ROHU_022198, Annexin, Labeo rohita

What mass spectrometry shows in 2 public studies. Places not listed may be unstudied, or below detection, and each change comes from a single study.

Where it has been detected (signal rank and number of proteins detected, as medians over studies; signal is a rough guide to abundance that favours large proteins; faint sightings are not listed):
* kidney	#36 of 820 (1 study)
* kidney (Labeo rohita with Edwardsiella tarda)	#51 of 660 (1 study)
* intestine	#120 of 2000 (1 study)